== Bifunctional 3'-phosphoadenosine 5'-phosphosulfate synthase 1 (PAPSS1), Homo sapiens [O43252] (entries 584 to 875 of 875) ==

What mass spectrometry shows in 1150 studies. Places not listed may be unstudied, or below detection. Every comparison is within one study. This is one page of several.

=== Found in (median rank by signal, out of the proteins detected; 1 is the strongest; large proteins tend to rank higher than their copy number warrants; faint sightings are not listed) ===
• UPMD2 cells [no. 1800 of 3200 (1 study)]
• U251 cells [no. 2400 of 5400 (3 studies, 1600 to 2500)]
• Patu-T cells [no. 1700 of 2800 (1 study)]
• alveolar type 2 epithelial cells [no. 1700 of 2600 (1 study)]
• RH36 cells [no. 2100 of 4300 (1 study)]
• NIH:OVCAR-3 cells [no. 2300 of 4900 (1 study)]
• WPMY-1 cells [no. 1800 of 3100 (1 study)]
• HCC1937 cells [no. 2100 of 4100 (1 study)]
• EBC-1 cells [no. 2800 of 7100 (1 study)]
• nasal mucosa [no. 2100 of 4000 (1 study)]
• BT-20 cells [no. 2600 of 6000 (2 studies, 2400 to 2800)]
• bladder cancer cell lines [no. 2300 of 4900 (1 study)]
• H1975 cells [no. 1800 of 3000 (1 study)]
• UM-UC-3 cells [no. 2200 of 4100 (2 studies, 2100 to 2200)]
• OMM2.5 cells [no. 1900 of 3400 (1 study)]
• glioblastoma tumor [no. 1900 of 3100 (1 study)]
• PSN1 cells [no. 3200 of 8900 (1 study)]
• LM3 cells [no. 2400 of 5300 (1 study)]
• A549-ACE2 cells (Homo sapiens with Severe acute respiratory syndrome-related coronavirus) [no. 2500 of 5700 (1 study)]
• brain [no. 2600 of 5700 (2 studies, 2400 to 2800)]
• monocyte-derived mature dendritic cells (Homo sapiens with Human alphaherpesvirus 1) [no. 2100 of 3900 (1 study)]
• prefrontal cortex [no. 3100 of 8500 (1 study)]
• OCI cells [no. 1800 of 2900 (1 study)]
• CaOV3 cells [no. 2400 of 5000 (1 study)]
• gingival crevicular fluid (Homo sapiens with microbial community) [no. 1700 of 2500 (1 study)]
• OCI-AML3 cells [no. 2500 of 5200 (2 studies, 2100 to 2800)]
• 3D bone model [no. 2000 of 3300 (1 study)]
• HepaRG cells [no. 1700 of 2400 (1 study)]
• HBLAK cells [no. 1700 of 2400 (1 study)]
• pheochromocytoma cells [no. 2100 of 3600 (1 study)]
• colon goblet cells [no. 2800 of 6800 (1 study)]
• MAST109 cells [no. 3200 of 8700 (1 study)]
• jejunal enteroids [no. 2900 of 6700 (1 study)]
• THP-1 cells [no. 2300 of 4400 (12 studies, middle half 1600 to 2900)]
• colorectal adenoma [no. 2500 of 5200 (2 studies, 2400 to 2700)]
• SK-N-BE(2)-C cells [no. 2500 of 4700 (1 study)]
• intestinal epithelial cell monolayers [no. 2600 of 5500 (1 study)]
• HCT-15 cells [no. 2800 of 5900 (2 studies, 1300 to 4200)]
• RCC4 cells [no. 2900 of 6300 (1 study)]
• melanoma tumor [no. 1900 of 2700 (1 study)]
• teratoma [no. 2100 of 3400 (1 study)]
• memory T cells [no. 2700 of 5500 (1 study)]
• mature monocyte-derived dendritic cells [no. 2200 of 3800 (1 study)]
• KCNR cells [no. 3400 of 8700 (1 study)]
• iPSC-derived cardioids [no. 2500 of 4600 (1 study)]
• colon mucosa [no. 2100 of 3300 (3 studies, 1800 to 2900)]
• UPMM3 cells [no. 2100 of 3200 (1 study)]
• HMC3 cells [no. 3400 of 8100 (2 studies, 1800 to 4900)]
• ES-2 cells [no. 2600 of 4800 (1 study)]
• stratum corneum [no. 2200 of 3500 (1 study)]
• MDA-MB-415 cells [no. 2400 of 4000 (1 study)]
• KG-1 cells [no. 2900 of 6000 (1 study)]
• A431/CCKBR cells [no. 2300 of 3500 (1 study)]
• JSQ-3 cells [no. 2200 of 3300 (1 study)]
• OV231 cells [no. 3200 of 7200 (1 study)]
• pancreatic tumor epithelium [no. 2200 of 3200 (1 study)]
• BxPC-3 cells [no. 2200 of 3400 (2 studies)]
• soleus muscle [no. 2900 of 5800 (1 study)]
• platelets [no. 2300 of 3500 (3 studies, 1600 to 2400)]
• kidney [no. 2600 of 4500 (3 studies, 2400 to 2700)]
• liver spheroids [no. 3000 of 5900 (1 study)]
• tonsil [no. 2700 of 5000 (1 study)]
• aortic valve [no. 2400 of 3800 (1 study)]
• SK-HEP-1 cells [no. 2400 of 3600 (1 study)]
• rectal cancer [no. 2500 of 4000 (1 study)]
• craniopharyngioma [no. 2900 of 5300 (1 study)]
• induced hepatocytes [no. 3000 of 5900 (1 study)]
• vertebra [no. 3000 of 5700 (1 study)]
• blood platelets [no. 2600 of 4100 (1 study)]
• carotid atherosclerotic plaque [no. 2700 of 4400 (1 study)]
• monocyte-derived mature dendritic cells [no. 2500 of 3900 (1 study)]
• C-28/I2 cells [no. 2500 of 3800 (1 study)]
• liver [no. 2800 of 4800 (12 studies, middle half 2100 to 3300)]
• CHME3 cells [no. 2500 of 3800 (1 study)]
• cerebral cortex [no. 3300 of 6200 (2 studies, 3200 to 3300)]
• kidney tubules [no. 3000 of 5000 (1 study)]
• MUTZ-3 cells [no. 2700 of 4200 (1 study)]
• MDA-MB-231-LM2 cells [no. 3200 of 5600 (1 study)]
• skin organoid epidermis [no. 3600 of 7100 (1 study)]
• bile duct [no. 3000 of 4600 (1 study)]
• jejunal mucosa [no. 3600 of 6400 (1 study)]
• hippocampus [no. 2900 of 4100 (1 study)]
• proximal tubular epithelial cells [no. 3600 of 6400 (1 study)]
• naive T cells [no. 3400 of 5400 (1 study)]
• primary hepatocytes [no. 3400 of 5400 (2 studies, 3200 to 3600)]
• K029A cells [no. 3800 of 6600 (1 study)]
• PEO1 cells [no. 3700 of 6300 (1 study)]
• skull [no. 3300 of 5100 (1 study)]
• hippocampal graft (Homo sapiens with Mus musculus) [no. 4100 of 7600 (1 study)]
• thoracic aorta [no. 3900 of 6800 (1 study)]
• pelvis [no. 3500 of 5400 (1 study)]
• jejunal enterocytes [no. 3800 of 6200 (1 study)]
• pelvis bone marrow [no. 3700 of 5500 (1 study)]
• testis [no. 3800 of 5700 (1 study)]

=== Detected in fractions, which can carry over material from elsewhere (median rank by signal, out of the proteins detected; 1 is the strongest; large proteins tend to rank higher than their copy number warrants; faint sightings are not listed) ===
• HD-MB03 cells, nucleus [no. 360 of 2200 (1 study)]
• fibroblasts, cytosol (Homo sapiens with Murine respirovirus) [no. 610 of 5900 (1 study)]
• fibroblasts, cytosol [no. 620 of 6100 (1 study)]
• HCT116 cells, cytoplasm [no. 450 of 3000 (2 studies, 410 to 490)]
• MDA-MB-231 cells, sheddome supernatant [no. 410 of 2100 (1 study)]
• engineered vascular tissue, ECM-enriched extract (guanidine) [no. 820 of 7800 (1 study)]
• engineered vascular tissue, soluble extract [no. 900 of 8100 (1 study)]
• naive pluripotent stem cells, chromatin [no. 800 of 5600 (1 study)]
• MIHA cells, extracellular vesicles [no. 460 of 1800 (1 study)]
• U2OS cells, nucleus [no. 700 of 3100 (1 study)]
• PC-3 cells, extracellular vesicles [no. 780 of 3600 (1 study)]
• C-33 A cells, cytoplasm [no. 620 of 2300 (1 study)]
• SU-DHL-5 cells, chromatin [no. 840 of 3400 (1 study)]
• MCF7 cells, extracellular vesicles [no. 790 of 2600 (1 study)]
• HEK293T cells, REEP5-positive ER membrane vesicles [no. 970 of 3700 (1 study)]
• MDA-MB-231 cells, culture medium [no. 880 of 3000 (1 study)]
• HEK293F cells, cytoplasm [no. 1200 of 5700 (1 study)]
• HEK293 cells, cytosol [no. 970 of 3500 (1 study)]
• plasma cells, cell surface [no. 980 of 3500 (1 study)]
• Jurkat cells, extracellular vesicles [no. 1100 of 4100 (2 studies, 960 to 1300)]
• HEK293 cells, soluble fraction [no. 1200 of 4300 (1 study)]
• HEK293T cells, microsomes [no. 1500 of 6400 (1 study)]
• Huh7 cells, cytoplasm [no. 1400 of 5700 (1 study)]
• fibroblasts, nucleus [no. 1600 of 6600 (1 study)]
• K562 cells, NP-40-soluble fraction [no. 1500 of 5400 (1 study)]
• IMR-90 cells, insoluble fraction [no. 1800 of 7300 (1 study)]
• fibroblasts, nucleus (Homo sapiens with Murine respirovirus) [no. 1800 of 6600 (1 study)]
• fibroblasts, organelles (Homo sapiens with Murine respirovirus) [no. 2000 of 6700 (1 study)]

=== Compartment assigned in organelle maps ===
• cytosol [U2OS cells, Flp-In 293 cells, HEK293 cells, SGBS adipocytes, SGBS preadipocytes, CFBE41o- cells, A549 cells]
• cytosol, including cytoskeleton [HCC827 cells, NCI-H322 cells]

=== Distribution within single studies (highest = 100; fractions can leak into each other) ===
• autonomic ganglia cancer cell lines 100, haematopoietic and lymphoid cancer cell lines 70, bone cancer cell lines 59, soft tissue cancer cell lines 57, down to upper aerodigestive tract cancer cell lines 29
• HCC1569 cells 100, HCC1187 cells 71, MCF7 cells 52, HCC70 cells 50, down to SK-BR-3 cells 37
• SUM149PT cells 100, CAL-51 cells 74, MCF7 cells 66, MDA-MB-157 cells 59, down to HCC1143 cells 51
• HCC2157 cells 100, MDA-MB-453 cells 69, HCC1599 cells 60, SUM185PE cells 56, down to HCC1937 cells 46
• liver sinusoidal endothelial cells 100, hepatic stellate cells 81, Kupffer cells 55
• EOL-1 cells 100, PL-21 cells 92, ML-2 cells 70, MOLM-13 cells 70, down to KG-1 cells 14
• RPMI-7951 cells 100, A375 cells 75, SH-4 cells 53, SK-MEL-1 cells 44, down to SK-MEL-3 cells 36
• RPMI-8402 cells 100, PEER cells 90, Jurkat cells 85, BE-13 cells 83, down to MHH-CALL-3 cells 43
• SK-N-AS cells 100, Jurkat cells 67, HEK293T cells 38, CAL-33 cells 24
• RPE1 cells 100, HCT116 cells 89, U2OS cells 61, HEK293T cells 49
• HepG2 cells 100, SNU-182 cells 59, HuH-6 cells 58, PH5CH hepatocytes 49, down to HLE cells 29
• SK-MEL-2 cells 100, Jurkat cells 96, MCF7 cells 96, LPS141 cells 70, down to NCI-H2030 cells 36
• HPAC cells 100, SW1990 cells 54, AsPC-1 cells 52, PANC-1 cells 46, down to MIA PaCa-2 cells 28
• HepG2 cells 100, SNU-182 cells 59, Huh-6 cells 58, PH5CH cells 49, down to HLE cells 29
• KURAMOCHI cells 100, A2780 cells 96, IGROV1 cells 47, JHOC-5 cells 43, down to ES-2 cells 29
• fractions of neural stem cells: cytosol 100, whole 96, nucleus 22
• NOMO-1 cells 100, K562 cells 64, MOLM-16 cells 26
• fractions of HEK293T cells: whole 100, microsomes 51, SEC61b-positive ER membrane vesicles 46
• fractions of MDA-MB-231 cells: small extracellular vesicles 100, large extracellular vesicles 31, motile vesicles 29, blebbisomes 29

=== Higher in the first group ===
• 22Rv1 prostate cancer cells vs benign RWPE-1 cells, both in MEM — human 22Rv1 prostate cancer cells vs human RWPE-1 benign prostate epithelial cells — 4× (n=3)
• actinomycin D + nutlin-3a vs untreated — human A549 lung carcinoma cells (lysate) — 2.2× (n=3)
• EBV infection (7 days) vs uninfected — primary B cells isolated from human peripheral blood and cultured — 1.5× (n=3)
• EBV infection (14 days) vs uninfected — primary B cells isolated from human peripheral blood and cultured — 1.6× (n=3)
• EBV infection (28 days) vs uninfected — primary B cells isolated from human peripheral blood and cultured — 1.6× (n=3)
• leukocyte adhesion deficiency vs healthy — purified blood neutrophil granulocytes from humans — 2.6× (n=3)
• triple-negative breast tumor vs matched adjacent non-tumor tissue — surgically resected breast tissue from patients with triple-negative breast cancer — 2.1× (n=9)
• SARS-CoV-2 infection (24 h) vs mock — human Calu-3 cells — 1.4× (n=3)
• 5 µM FRB44 vs untreated — patient-derived GNS166 glioma stem cells cultured as adherent neural stem cell cultures — 1.8× (n=4)
• 5 µM FRB56 vs untreated — patient-derived GNS166 glioma stem cells cultured as adherent neural stem cell cultures — 1.7× (n=4)
• USP18 knockout vs wild type, both treated with IFN — human HAP1 cells — 2.5× (n=3)
• IFNα2a vs untreated, in USP18 knockout — human HAP1 cells — 2.8× (n=3)
• MG132 vs DMSO in cysteine-free medium — human HEK293T cells — 1.5× (n=4)
• HNF4A DNA-binding domain deletion vs wild type, at day 9 — hepatic progenitor cells (day 9 of differentiation) derived from human embryonic stem cells — 3.5× (n=4)
• HNF4A SUMO consensus motif mutant (K365R, D367A) vs wild type, at day 9 — hepatic progenitor cells (day 9 of differentiation) derived from human embryonic stem cells — 1.6× (n=4)
• HNF4A DNA-binding domain deletion vs wild type, at day 16 — immature hepatocytes (day 16 of differentiation) derived from human embryonic stem cells — 4× (n=4)
• day 10 vs day 0 of neuronal differentiation — H9 human embryonic stem cells differentiating into induced neurons by NGN2 induction — 1.4× (n=2)
• day 12 vs day 0 of neuronal differentiation — H9 human embryonic stem cells differentiating into induced neurons by NGN2 induction — 1.4× (n=2)
• iPSC 201B7 vs parental dermal fibroblasts — human induced pluripotent stem cells 201B7 vs human dermal fibroblasts HDF1388 in culture — 2.3× (n=3)
• JC polyomavirus infection (day 14) vs mock infection — small extracellular vesicles from the supernatant of human iPSC-derived astrocytes — 2× (n=4)
• JC polyomavirus infection (day 21) vs mock infection — small extracellular vesicles from the supernatant of human iPSC-derived astrocytes — 2.7× (n=4)
• JC polyomavirus infection (day 28) vs mock infection — small extracellular vesicles from the supernatant of human iPSC-derived astrocytes — 3.8× (n=4)
• iPSC-derived endothelial cells (day 21) vs undifferentiated iPSCs — human iPSC-derived endothelial cells vs human induced pluripotent stem cells — 1.9× (n=3)
• day 4 of differentiation vs day 0 iPSCs — human Ff-I01 iPSCs differentiated into hepatocyte-like cells in 2D culture — 1.3× (n=2)
• day 9 of differentiation vs day 0 iPSCs — human Ff-I01 iPSCs differentiated into hepatocyte-like cells in 2D culture — 1.6× (n=3)
• chronic BRAF-inhibitor resistant vs parental, both DMSO-treated — human K029A melanoma cells — 2× (n=3)
• hepatocellular carcinoma tumor vs adjacent non-tumor tissue — liver tissue from patients with hepatocellular carcinoma — 3.5× (n=124)
• lymphocyte-rich hepatocellular carcinoma vs adjacent normal tissue — formalin-fixed paraffin-embedded liver tissue from patients with hepatocellular carcinoma — 2.3× (n=13)
• MALAT1 knockdown vs negative control — human LM3 hepatocellular carcinoma cells — 1.5× (n=3)
• LNCaP prostate cancer cells vs benign RWPE-1 cells, both in MEM — human LNCaP prostate cancer cells vs human RWPE-1 benign prostate epithelial cells — 1.5× (n=3)
• 10 nM R1881 vs ethanol vehicle — human LNCaP cells grown in charcoal-stripped serum medium — 1.7× (n=3)
• day 15 of differentiation vs day 0, wild type — human LUHMES cells differentiated towards neurons in culture — 1.8× (n=3)
• fibrotic honeycomb airways vs non-fibrotic control airways — airway cells laser-microdissected from human lung tissue sections — 1.5× (n=6)
• M1 macrophages vs monocytes — monocyte-derived myeloid cells from healthy human blood donors vs monocytes from healthy human blood donors — 1.7× (n=3)
• 100 nM crenolanib vs DMSO control — extracellular vesicles secreted by human MOLM-14 acute myeloid leukemia cells — 1.3× (n=3)
• M1 polarization (LPS + IFN-gamma) vs M2 polarization (IL-4 + IL-13) — in vitro polarized macrophages derived from blood monocytes of healthy donors — 1.5× (n=3)
• CAF-induced MDSC vs immature dendritic cells — monocyte-derived myeloid cells from healthy human blood donors — 2.1× (n=3)
• ONECUT2 induction with doxycycline vs uninduced — human NCI-H510 small cell lung cancer cells with doxycycline-inducible ONECUT2 — 1.8× (n=4)
• 5 uM brequinar (24 h) vs DMSO — human PaTu-8902 pancreatic cancer cells — 1.4× (n=3)
• 500 nM brequinar (7 days) vs DMSO — human PaTu-8902 pancreatic cancer cells — 1.3× (n=3)
• 5 uM brequinar (7 days) vs DMSO — human PaTu-8902 pancreatic cancer cells — 2.1× (n=3)
• palbociclib alone (enlarged) vs palbociclib plus Torin1 for 6 days — human RPE1 cells arrested in G1 with palbociclib — 1.4× (n=3)
• Semliki Forest virus infection vs mock — human THP-1 cells — 1.7× (n=4)
• PMA-differentiated M0 macrophages vs undifferentiated THP-1 monocytes — PMA-differentiated human THP-1 macrophages vs human THP-1 cells — 2.8× (n=3)

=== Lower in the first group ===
• long-term zinc treatment vs untreated — human 22Rv1 prostate cancer cells — 1.8× (n=3)
• adipogenic differentiation (14 days) vs undifferentiated — human bone marrow-derived mesenchymal stromal cells expanded in culture — 3.8× (n=5)
• BT-549 triple-negative breast cancer cells vs non-tumorigenic MCF-10A cells — human BT-549 breast cancer cells vs human MCF-10A breast epithelial cells — 1.9× (n=9)
• day 25 vs day 0 of differentiation — human cerebral organoids derived from stem cells — 1.3× (n=4)
• day 120 vs day 0 of differentiation — human cerebral organoids derived from stem cells — 1.3× (n=4)
• cortical organoids (IDMA medium) vs undifferentiated iPSCs — 10-week cortical organoids differentiated from human induced pluripotent stem cells vs human induced pluripotent stem cells (UCLiOO017-A-1 line) — 2.4× (n=3)
• cortical organoids (BrainPhys medium) vs undifferentiated iPSCs — 10-week cortical organoids differentiated from human induced pluripotent stem cells vs human induced pluripotent stem cells (UCLiOO017-A-1 line) — 4× (n=3)
• STM METTL3 inhibitor vs DMSO — cultured human cells — 1.4× (n=4)
• 60 days of differentiation vs undifferentiated stem cells — human neocortex-derived neuroepithelial stem cell cultures — 1.7× (n=3)
• 90 days of differentiation vs undifferentiated stem cells — human neocortex-derived neuroepithelial stem cell cultures — 1.7× (n=3)
• 120 days of differentiation vs undifferentiated stem cells — human neocortex-derived neuroepithelial stem cell cultures — 2.5× (n=2)
• rosiglitazone vs solvent control — adipocytes differentiated in culture from stromal vascular fraction cells of human subcutaneous adipose tissue — 2.1× (n=7)
• 3D bioreactor vs 2D plate culture, supermeres — conditioned medium of human DiFi colorectal cancer cells — quantified only in Supermere 2D (n=3)
• orthochromatic stage vs polychromatophilic stage — FACS-sorted erythroid cells from in vitro differentiation of human CD34+ hematopoietic stem and progenitor cells — quantified only in Poly (n=4)
• MRPS31 knockout vs wild type — human HEK293 cells — 1.8× (n=4)
• 10 µM tebufenpyrad vs DMSO, 24 h — differentiated human HepaRG liver cells — 1.7× (n=3)
• middle-dose deoxynivalenol vs DMSO vehicle — differentiated human HepaRG hepatocyte-like cells — 2× (n=4)
• day 12 of HC3X differentiation vs day 0 undifferentiated — human induced pluripotent stem cells undergoing hepatogenic differentiation — 1.8× (n=4)
• day 20 of HC3X differentiation vs day 0 undifferentiated — human induced pluripotent stem cells undergoing hepatogenic differentiation — 2.3× (n=4)
• testosterone, follistatin and myokine cocktail combined vs untreated — human embryonic stem cell-derived skeletal muscle myotubes (GENEA016 line) differentiated in culture — 1.9× (n=3)
• narciclasine (24 h) vs DMSO — human HMC3 microglial cells — 1.8× (n=3)
• Torin2 (24 h) vs DMSO — human HMC3 microglial cells — 1.8× (n=3)
• PSTK knockout vs wild type — human HT-1080 cells — 1.6× (n=5)
• Ngn2-induced neurons (18 days) vs hiPSCs — human hiPSC-derived Ngn2-induced neurons vs human hiPSCs — 2.1× (n=2)
• day 2 vs day 0 of neuronal differentiation — H9 human embryonic stem cells differentiating into induced neurons by NGN2 induction — 1.6× (n=2)
• day 40 neurons vs undifferentiated iPSCs — human iPSC-derived NGN2-induced glial-free excitatory neurons (igNeurons) differentiated from iPSCs — 2× (n=3)
• day 60 vs day 5 of maturation, cTnC D65A mutant — human iPSC-derived cardiomyocytes — 4.5× (n=3)
• day 14 of neuronal differentiation vs undifferentiated iPSCs — human KOLF2.1J iPSCs differentiated into neurons in culture — 1.5× (n=5)
• day 21 of neuronal differentiation vs undifferentiated iPSCs — human KOLF2.1J iPSCs differentiated into neurons in culture — 1.7× (n=5)
• day 28 of neuronal differentiation vs undifferentiated iPSCs — human KOLF2.1J iPSCs differentiated into neurons in culture — 2.1× (n=5)
• day 3 vs day 0 of doxycycline-induced NGN3 differentiation — human NGN3-inducible iPSC-derived neurons (NGN3m line) differentiated in culture — 1.6× (n=3)
• day 5 vs day 0 of doxycycline-induced NGN3 differentiation — human NGN3-inducible iPSC-derived neurons (NGN3m line) differentiated in culture — 2.4× (n=3)
• day 13 of differentiation vs day 0 iPSCs — human Ff-I01 iPSCs differentiated into hepatocyte-like cells in 2D culture — 1.5× (n=3)
• day 17 of differentiation vs day 0 iPSCs — human Ff-I01 iPSCs differentiated into hepatocyte-like cells in 2D culture — 3.8× (n=2)
• day 21 of differentiation vs day 0 iPSCs — human Ff-I01 iPSCs differentiated into hepatocyte-like cells in 2D culture — 1.5× (n=3)
• basal-out suspension culture vs Matrigel culture, both in differentiation medium for 6 days — human jejunal enteroids derived from adult stem cells — 2× (n=4)
• 10-fold excess cysteine vs complete medium (24 h) — human K562 cells — 1.6× (n=4)
• differentiation day 4 (96 h) vs proliferating myoblasts (day -1) — immortalized human KM155C25 skeletal muscle satellite cells — 1.5× (n=3)
• crenolanib plus HPI-1 combination vs DMSO control — human MOLM-14 acute myeloid leukemia cells — 1.3× (n=3)
• day 10 vs day 1 of differentiation, with IGF1 — primary human myotubes differentiated in culture from skeletal muscle myoblasts in serum-free medium — 2× (n=4)
• CREB knockdown vs control — human neuroblastoma cells — 2.2× (n=3)
• day 59 duct-like organoids vs day 13 pancreatic progenitors — pancreatic cells differentiated in vitro from human embryonic stem cell line HUES8 — 2.3× (n=3)
• day 18 vs day 0 of neuronal induction, 2D culture — human ReNcell neural stem cells differentiated into neurons — 1.3× (n=2)
• day 3 vs day 0 of neuronal induction, 3D culture — human ReNcell neural stem cells differentiated into neurons — 1.5× (n=2)
• day 8 vs day 0 of neuronal induction, 3D culture — human ReNcell neural stem cells differentiated into neurons — 1.6× (n=2)
• day 18 vs day 0 of neuronal induction, 3D culture — human ReNcell neural stem cells differentiated into neurons — 1.6× (n=2)
• 10 µM TBBPA vs DMSO (8 days) — in vitro differentiated human SGBS adipocytes — 1.8× (n=4)
• 10 µM TBBPS vs DMSO (8 days) — in vitro differentiated human SGBS adipocytes — 1.5× (n=4)
• 10 µM TCBPA vs DMSO (8 days) — in vitro differentiated human SGBS adipocytes — 1.6× (n=4)
• differentiation for 10 days vs undifferentiated, wild type — human SH-SY5Y neuroblastoma cells — 1.8× (n=3)
• lapatinib plus human serum vs lapatinib alone — human SK-BR-3 breast cancer cells — 1.9× (n=2)
• periprosthetic joint infection vs non-infectious arthroplasty failure — sonicate fluid from arthroplasty components removed at revision surgery from people — 1.9× (n=24)
• MVA infection (12 h) vs mock-infected (12 h) — PMA-differentiated human THP-1 macrophages — 1.3× (n=2)
• MVA infection with cytosine arabinoside (12 h) vs mock-infected (12 h) — PMA-differentiated human THP-1 macrophages — 1.4× (n=2)
• TBXT-inhibiting DARPin D4 vs control DARPin E3_5, both with non-targeting sgRNA — human UM-Chor1 chordoma cells expressing Cas9 — 3.4× (n=3)
• TBXT-inhibiting DARPin D4 vs control DARPin E3_5, both with IGFBP3 knockout — human UM-Chor1 chordoma cells expressing Cas9 — 3.6× (n=3)
• etoposide-resistant WERI-ETOR vs parental WERI-RB1 — human WERI-RB1 retinoblastoma cells — 2.1× (n=5)

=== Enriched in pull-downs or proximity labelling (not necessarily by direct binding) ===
• nanoparticle set A enrichment vs no nanoparticles — human cerebrospinal fluid peptides in the flow-through of mixed-mode anion exchange glycopeptide enrichment — quantified only in Nanoparticle A (n=2)
• RBM42-APEX2 pull-down vs parental control without APEX2, untreated — streptavidin pull-downs of biotinylated nuclear proteins from human HCT116 cells — quantified only in RBM42-APEX2 untreated (n=3)
• RBM42-APEX2 pull-down vs parental control without APEX2, both etoposide-treated — streptavidin pull-downs of biotinylated nuclear proteins from human HCT116 cells — quantified only in RBM42-APEX2 etoposide (n=3)
• RPN11-tag pull-down vs untagged wild-type control, both crosslinked — streptavidin pull-downs from human HCT116 cells — 3.6× (n=2)
• EdU-biotin nascent DNA pull-down vs no biotin-azide control — nascent DNA iPOND pull-downs from human HCT116 cells — quantified only in untreated (n=3)
• ARNTL pull-down vs IgG, cells treated with enzalutamide for 48 h — RIME pull-downs from human LNCaP prostate cancer cells — 2.3× (n=4)
• ERα-Flag BAR without doxycycline vs with doxycycline (ERα-Flag silenced) — anti-Flag BAR pull-downs from human MCF7-Tet-Off cells with inducible ERα-Flag — 3.5× (n=3)
• ERα BAR vs no-primary-antibody control — BAR pull-downs from human MCF7 cells — 4.8× (n=3)
• TRIM24 pull-down vs IgG — RIME pull-downs from human MCF-7 cells — 6× (n=4)
• anti-ER pull-down vs rabbit IgG, both DMSO-treated — RIME pull-downs from human MCF7 cells — 2.7× (n=4)
• anti-ER pull-down vs rabbit IgG, both Nutlin-treated — RIME pull-downs from human MCF7 cells — 5× (n=4)
• TLR7 probe vs IgG control — streptavidin pull-downs of cell-surface proximity-labelled human MEL562 melanoma cells — 5.7× (n=3)
• EdU-labelled nascent chromatin capture vs no-EdU control — EdU-labelled nascent chromatin captured by iPOC from human U2OS cells — 2.6× (n=6)
• YFP-PML pull-down vs wild-type control pull-down, both untreated — anti-GFP nanobody pull-downs from nuclear extracts of human U2OS cells — 2.4× (n=4)
• TurboID-TAp53β pull-down vs TurboID alone — streptavidin pull-downs from human U2OS Flp-In T-REx cells expressing TurboID fusions, induced with tetracycline for 24 h — 8.9× (n=3)
• TurboID-Δ133p53α pull-down vs TurboID alone — streptavidin pull-downs from human U2OS Flp-In T-REx cells expressing TurboID fusions, induced with tetracycline for 24 h — 3.5× (n=3)
• TurboID-Δ40p53α pull-down vs TurboID alone — streptavidin pull-downs from human U2OS Flp-In T-REx cells expressing TurboID fusions, induced with tetracycline for 24 h — 10× (n=3)
• SUMO2/3 pull-down vs IgG control pull-down, vehicle-treated — RIME chromatin pull-downs from human VCaP cells — 16× (n=3)

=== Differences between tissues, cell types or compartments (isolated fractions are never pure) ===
• nucleus vs cytosol, resting cells — Homo sapiens CD4+ T cells — 2.8× lower (n=3)
• membrane/organelle fraction vs cytosol, resting cells — Homo sapiens CD4+ T cells — 1.8× lower (n=3)
• nucleus vs cytoplasm in mock-infected cells — Homo sapiens cultured cells — quantified only in mock cytoplasm (n=4)
• supermeres vs extracellular vesicle pellet, 3D culture — conditioned medium of human DiFi colorectal cancer cells — quantified only in EV pellet 3D (n=3)
• FOXJ1-positive vs FOXJ1-negative epithelium — laser-microdissected epithelial cells from human fallopian tube lesions and high-grade serous carcinoma — 1.5× higher (n=25)
• immortalized HCMEC/D3 cells vs primary HBMVEC — Homo sapiens — 1.6× lower (n=3)
• HCT116 vs HCT15 cells, both with BSA vehicle — Homo sapiens — 2× higher (n=6)
• nuclear fraction vs cytoplasmic fraction — Homo sapiens HEK293F cells — 2.1× lower (n=4)
• microsomes vs cell lysate — human HEK293T cells expressing cleavable epitope-tagged REEP5 — 1.6× lower (n=3)
• microsomes vs cell lysate — human HEK293T cells expressing cleavable epitope-tagged SEC61b — 1.9× lower (n=3)
• hepatic stellate cells vs hepatocytes — Homo sapiens — quantified only in Stellate cells (n=3)
• HepG2 cells vs PH5CH hepatocytes — Homo sapiens — 2× higher (n=3)
• HLE cells vs PH5CH hepatocytes — Homo sapiens — 1.6× lower (n=3)
• HT-29 cells vs iPSCs — Homo sapiens — 1.4× lower (n=3)
• hiPS cells vs HEK293 cells, both carrying inducible KRAB-dCas9 — Homo sapiens — 2× higher (n=3)
• neurites vs somata, wild-type ZNF804A — Homo sapiens iPSC-derived cortical neurons — 1.8× lower (n=5)
• KURAMOCHI vs OVSAHO cells — Homo sapiens — 2.5× higher (n=6)
• KURAMOCHI vs NIHOVCAR3 cells — Homo sapiens — 2.5× higher (n=6)
• KURAMOCHI vs CAOV3 cells — Homo sapiens — 2.6× higher (n=6)
• low-density vs normal-density neutrophils, both after surgery — Homo sapiens — 2.4× higher (n=4)
• MCF-7 vs HEK293 cells — Homo sapiens — 1.9× higher (n=3)
• MoVes vs small EVs — extracellular vesicles from human MDA-MB-231 breast cancer cells — 3.2× lower (n=3)
• nucleus vs whole cell input — human neural stem cells — 3.9× lower (n=4)
• nucleus vs cytosol — human neural stem cells — 4.2× lower (n=4)
• hSYN1::dTomato+ neurons vs SOX2::EGFP+ progenitors at day 90 — Homo sapiens — 1.3× higher (n=3)
• fibroblast-like synoviocytes vs mesenchymal stromal cells — Homo sapiens — 1.8× lower (n=5)
• extracellular vesicles vs whole cell lysate — Homo sapiens trophectoderm stem cells — 1.5× lower (n=6)

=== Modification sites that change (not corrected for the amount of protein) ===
• K243 acetylation (O43252): HDAC3 knockout with catalytically inactive HDAC3 vs wild type — human HAP1 cells — 1.3× lower (n=3)
• K567 acetylation (O43252): HDAC3 knockout with catalytically inactive HDAC3 vs wild type — human HAP1 cells — 1.6× lower (n=3)
• S14 phosphorylation (O43252): 10% serum (10 min) vs untreated — human DLD-1 cells — 2.8× higher (n=4)